## BP1363, Amino-acid ABC transporter, permease protein in Bordetella pertussis

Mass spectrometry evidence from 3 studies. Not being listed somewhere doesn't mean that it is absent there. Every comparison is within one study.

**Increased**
hfq deletion vs wild type, both in iron-depleted medium [Bordetella pertussis Tohama I cultured in Steiner-Scholte medium]: quantified only in hfq mutant iron-depleted (n=4)
18 h 45 min vs 12 h of batch culture [Bordetella pertussis Tohama I cells from batch bioreactor cultures in chemically defined Stainer-Scholte-derived medium]: 2.6-fold (n=3)

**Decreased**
50 mM MgSO4 modulating conditions vs non-modulating conditions, in wild type [Bordetella pertussis Tohama I cells grown in Stainer-Scholte medium]: 2.3-fold (n=5)